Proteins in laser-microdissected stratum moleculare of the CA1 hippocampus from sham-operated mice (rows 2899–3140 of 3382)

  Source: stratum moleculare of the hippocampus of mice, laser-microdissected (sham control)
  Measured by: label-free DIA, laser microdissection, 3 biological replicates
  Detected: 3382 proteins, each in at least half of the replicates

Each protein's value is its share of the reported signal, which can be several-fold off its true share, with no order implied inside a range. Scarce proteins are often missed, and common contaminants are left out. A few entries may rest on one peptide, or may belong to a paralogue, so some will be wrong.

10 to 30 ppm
Apbb1 (Amyloid beta precursor protein binding family B member 1); Arhgap12 (Rho GTPase-activating protein 12); Atg16l1 (Autophagy-related protein 16-1); Camk1 (Calcium/calmodulin-dependent protein kinase type 1); Camlg (Guided entry of tail-anchored proteins factor CAMLG); Chmp3 (Charged multivesicular body protein 3); Cpt2 (Carnitine O-palmitoyltransferase 2, mitochondrial); Elavl4 (ELAV-like protein 4); Epha6 (Ephrin type-A receptor 6); Fnbp1 (Formin-binding protein 1).
Isoc2a (Isochorismatase domain-containing protein 2A); Itgb2 (Integrin beta-2); Lysmd1 (LysM and putative peptidoglycan-binding domain-containing protein 1); Metap1 (Methionine aminopeptidase 1); Metap2 (Methionine aminopeptidase 2); Mfsd4a (Major facilitator superfamily domain-containing protein 4A); Mms19 (MMS19 nucleotide excision repair protein homolog); Mrpl19 (Large ribosomal subunit protein bL19m); Ncln (BOS complex subunit NCLN); Osbpl2 (Oxysterol-binding protein-related protein 2).
Pycr2 (Pyrroline-5-carboxylate reductase 2); Rab11fip2 (Rab11 family-interacting protein 2); Rab1b (Ras-related protein Rab-1B); Sf3a3 (Splicing factor 3A subunit 3); Shc3 (SHC-transforming protein 3); Smcr8 (Guanine nucleotide exchange protein SMCR8); Srsf5 (Serine/arginine-rich splicing factor 5); Srsf6 (Serine/arginine-rich splicing factor 6); Stxbp6 (Syntaxin-binding protein 6); Tbc1d1 (TBC1 domain family member 1).
Tjp2 (Tight junction protein 2); Tppp3 (Tubulin polymerization-promoting protein family member 3); Txnrd2 (Thioredoxin reductase 2, mitochondrial); Usp19 (Ubiquitin carboxyl-terminal hydrolase 19); Usp24 (Ubiquitin carboxyl-terminal hydrolase 24).

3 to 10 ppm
Abcd3 (ATP-binding cassette sub-family D member 3); Abcf3 (ATP-binding cassette sub-family F member 3); Abhd14b (Putative protein-lysine deacylase ABHD14B); Abhd6 (Monoacylglycerol lipase ABHD6); Acsf3 (Malonate--CoA ligase ACSF3, mitochondrial); Actl6b (Actin-like protein 6B); Agpat4 (1-acyl-sn-glycerol-3-phosphate acyltransferase delta); Akt1s1 (Proline-rich AKT1 substrate 1); Amdhd2 (N-acetylglucosamine-6-phosphate deacetylase); Amt (Aminomethyltransferase, mitochondrial); Ankfy1 (Rabankyrin-5); Ano3/Ano4 (Anoctamin-3); Apbb1ip (Amyloid beta A4 precursor protein-binding family B member 1-interacting protein); Arfgef2 (Brefeldin A-inhibited guanine nucleotide-exchange protein 2); Arih2 (E3 ubiquitin-protein ligase ARIH2); Armcx3 (Armadillo repeat-containing X-linked protein 3); Aspscr1 (Tether containing UBX domain for GLUT4); Atg2b (Autophagy-related protein 2 homolog B); Atg9a (Autophagy-related protein 9A); Atxn2 (Ataxin-2); Bckdk (Branched-chain alpha-ketoacid dehydrogenase kinase); Bmpr2 (Bone morphogenetic protein receptor type-2); Bub3 (Mitotic checkpoint protein BUB3); C2cd5 (C2 domain-containing protein 5); Calb2 (Calretinin); Cbarp (Voltage-dependent calcium channel beta subunit-associated regulatory protein); Ccar2 (Cell cycle and apoptosis regulator protein 2); Ccdc85a (Coiled-coil domain-containing protein 85A); Ccdc88a (Girdin); Chga (Chromogranin-A).
Chl1 (Neural cell adhesion molecule L1-like protein); Cmas (N-acylneuraminate cytidylyltransferase); Cmbl (Carboxymethylenebutenolidase homolog); Cmc2 (COX assembly mitochondrial protein 2 homolog); Cnnm1 (Metal transporter CNNM1); Cog7 (Conserved oligomeric Golgi complex subunit 7); Cp (Ceruloplasmin); Cstf2 (Cleavage stimulation factor subunit 2); Ctsc (Dipeptidyl peptidase 1); Dap3 (Small ribosomal subunit protein mS29); Ddhd1 (Phospholipase DDHD1); Dennd1a (DENN domain-containing protein 1A); Dhrs4 (Dehydrogenase/reductase SDR family member 4); Dkc1 (H/ACA ribonucleoprotein complex subunit DKC1); Eif2s2 (Eukaryotic translation initiation factor 2 subunit 2); Eif3m (Eukaryotic translation initiation factor 3 subunit M); Elavl3 (ELAV-like protein 3); Elp2 (Elongator complex protein 2); Emc6 (ER membrane protein complex subunit 6); Enpp5 (Ectonucleotide pyrophosphatase/phosphodiesterase family member 5); Erg28 (Ergosterol biosynthetic protein 28 homolog); Fahd1 (Oxaloacetate tautomerase FAHD1, mitochondrial); Faim2 (Protein lifeguard 2); Fam168a (Protein FAM168A); Fam98b (Protein FAM98B); Fdps (Farnesyl pyrophosphate synthase); Flnb (Filamin-B); Flnc (Filamin-C); Fmn2 (Formin-2); Gabra4 (Gamma-aminobutyric acid receptor subunit alpha-4).
Gc (Vitamin D-binding protein); Gcn1 (Stalled ribosome sensor GCN1); Glmp (Glycosylated lysosomal membrane protein); Gpsm1 (G-protein-signaling modulator 1); Gsdme (Gasdermin-E); Hapln3 (Hyaluronan and proteoglycan link protein 3); Hcfc1 (Host cell factor 1); Hdgfl2 (Hepatoma-derived growth factor-related protein 2); Hnrnpa0 (Heterogeneous nuclear ribonucleoprotein A0); Hnrnpf (Heterogeneous nuclear ribonucleoprotein F); Ift22 (Intraflagellar transport protein 22 homolog); Igsf11 (Immunoglobulin superfamily member 11); Ilf2 (Interleukin enhancer-binding factor 2); Ilf3 (Interleukin enhancer-binding factor 3); Ilk (Scaffold protein ILK); Islr2 (Immunoglobulin superfamily containing leucine-rich repeat protein 2); Itga1 (Integrin alpha-1); Josd2 (Josephin-2); Lactb (Serine beta-lactamase-like protein LACTB, mitochondrial); Lama1 (Laminin subunit alpha-1); Lama2 (Laminin subunit alpha-2); Lamp1 (Lysosome-associated membrane glycoprotein 1); Lgi2 (Leucine-rich repeat LGI family member 2); Lnpep (Leucyl-cystinyl aminopeptidase); Lrrc8a (Volume-regulated anion channel subunit LRRC8A); Lrsam1 (E3 ubiquitin-protein ligase LRSAM1); Lyz1 (Lysozyme C-1); Matk (Megakaryocyte-associated tyrosine-protein kinase); Matn4 (Matrilin-4); Mb21d2 (Nucleotidyltransferase MB21D2).
Mcf2l (Guanine nucleotide exchange factor DBS); Mcrip1 (Mapk-regulated corepressor-interacting protein 1); Mindy2 (Ubiquitin carboxyl-terminal hydrolase MINDY-2); Mmaa (Methylmalonic aciduria type A homolog, mitochondrial); Mmp17 (Matrix metalloproteinase-17); Mon2 (Protein MON2 homolog); Mrpl11 (Large ribosomal subunit protein uL11m); Mrpl22 (Large ribosomal subunit protein uL22m); Mrpl38 (Large ribosomal subunit protein mL38); Mrps15 (Small ribosomal subunit protein uS15m); Mrps2 (Small ribosomal subunit protein uS2m); Mta2 (Metastasis-associated protein MTA2); Mtss2 (Protein MTSS 2); Naa20 (N-alpha-acetyltransferase 20); Naa30 (N-alpha-acetyltransferase 30); Ncoa5 (Nuclear receptor coactivator 5); Ndufaf4 (NADH dehydrogenase [ubiquinone] 1 alpha subcomplex assembly factor 4); Nrdc (Nardilysin); Nudt16l1 (Tudor-interacting repair regulator protein); Nudt9 (ADP-ribose pyrophosphatase, mitochondrial); Ocrl (Inositol polyphosphate 5-phosphatase OCRL); Osgep (tRNA N6-adenosine threonylcarbamoyltransferase); Pals1 (Protein PALS1); Pbdc1 (Protein PBDC1); Pcbp3 (Poly(rC)-binding protein 3); Pdcd4 (Programmed cell death protein 4); Pdzd8 (PDZ domain-containing protein 8); Pfdn5 (Prefoldin subunit 5); Pfkfb2 (6-phosphofructo-2-kinase/fructose-2,6-bisphosphatase 2); Phf5a (PHD finger-like domain-containing protein 5A).
Pick1 (PRKCA-binding protein); Pigs (GPI-anchor transamidase component PIGS); Pkn1 (Serine/threonine-protein kinase N1); Plppr2 (Phospholipid phosphatase-related protein type 2); Polr2i (DNA-directed RNA polymerase II subunit RPB9); Ppil1 (Peptidyl-prolyl cis-trans isomerase-like 1); Ppip5k1 (Inositol hexakisphosphate and diphosphoinositol-pentakisphosphate kinase 1); Ppm1b (Protein phosphatase 1B); Ppox (Protoporphyrinogen oxidase); Ppp1r3f (Protein phosphatase 1 regulatory subunit 3F); Prkab2 (5'-AMP-activated protein kinase subunit beta-2); Prkcd (Protein kinase C delta type); Prpf8 (Pre-mRNA-processing-splicing factor 8); Ptcd3 (Small ribosomal subunit protein mS39); Ptpn3 (Tyrosine-protein phosphatase non-receptor type 3); Ptprg (Receptor-type tyrosine-protein phosphatase gamma); Puf60 (Poly(U)-binding-splicing factor PUF60); Pum1 (Pumilio homolog 1); Purg (Purine-rich element-binding protein gamma); Rabgap1l (Rab GTPase-activating protein 1-like); Rae1 (mRNA export factor); Ranbp3 (Ran-binding protein 3); Rasgrp1 (RAS guanyl-releasing protein 1); Rbfox2/Rbfox1 (RNA binding protein fox-1 homolog 2); Rbm8a (RNA-binding protein 8A); Rbp1 (Retinol-binding protein 1); Rcc1 (Regulator of chromosome condensation); Reps2 (RalBP1-associated Eps domain-containing protein 2); Rgs10 (Regulator of G-protein signaling 10); Rmnd1 (Required for meiotic nuclear division protein 1 homolog).
Rnf31 (E3 ubiquitin-protein ligase RNF31); Rpl32 (Large ribosomal subunit protein eL32); Rras2 (Ras-related protein R-Ras2); Sae1 (SUMO-activating enzyme subunit 1); Safb (Scaffold attachment factor B1); Sap18 (Histone deacetylase complex subunit SAP18); Sash1 (SAM and SH3 domain-containing protein 1); Scn3b (Sodium channel regulatory subunit beta-3); Scyl1 (N-terminal kinase-like protein); Sdr39u1 (Epimerase family protein SDR39U1); Sec62 (Translocation protein SEC62); Sema4d (Semaphorin-4D); Serpina3k (Serine protease inhibitor A3K); Setd3 (Actin-histidine N-methyltransferase); Sf3b1 (Splicing factor 3B subunit 1); Slc17a6 (Vesicular glutamate transporter 2); Slc39a10 (Zinc transporter ZIP10); Smarcc2 (SWI/SNF complex subunit SMARCC2); Smc1a (Structural maintenance of chromosomes protein 1A); Snrnp200 (U5 small nuclear ribonucleoprotein 200 kDa helicase); Sntb1 (Beta-1-syntrophin); Sorl1 (Sortilin-related receptor); Spg7 (Mitochondrial inner membrane m-AAA protease component paraplegin); Sphk2 (Sphingosine kinase 2); Sqstm1 (Sequestosome-1); Srrm2 (Serine/arginine repetitive matrix protein 2); Ssb (Lupus La protein homolog); Syt7 (Synaptotagmin-7); Tardbp (TAR DNA-binding protein 43); Tars3 (Threonine--tRNA ligase 2, cytoplasmic).
Tbc1d13 (TBC1 domain family member 13); Tcerg1 (Transcription elongation regulator 1); Tex2 (Testis-expressed protein 2); Tex264 (Testis-expressed protein 264 homolog); Timm8a2/Timm8a1 (Putative mitochondrial import inner membrane translocase subunit Tim8 A-B); Tiprl (TIP41-like protein); Tmem143 (Transmembrane protein 143); Tmem178a (Transmembrane protein 178A); Tmem245 (Transmembrane protein 245); Tmem43 (Transmembrane protein 43); Tmx1 (Thioredoxin-related transmembrane protein 1); Tnpo1 (Transportin-1); Tomm22 (Mitochondrial import receptor subunit TOM22 homolog); Top3b (DNA topoisomerase 3-beta-1); Trappc14 (Trafficking protein particle complex subunit 14); Trnt1 (CCA tRNA nucleotidyltransferase 1, mitochondrial); Tssc4 (U5 small nuclear ribonucleoprotein TSSC4); Ttc19 (Tetratricopeptide repeat protein 19, mitochondrial); Ttc38 (Tetratricopeptide repeat protein 38); Uba6 (Ubiquitin-like modifier-activating enzyme 6); Ubap2l (Ubiquitin-associated protein 2-like); Ube2r2 (Ubiquitin-conjugating enzyme E2 R2); Ufsp2 (Ufm1-specific protease 2); Unc5c (Netrin receptor UNC5C); Vps13a (Intermembrane lipid transfer protein VPS13A); Xrn1 (5'-3' exoribonuclease 1); Ybx1 (Y-box-binding protein 1).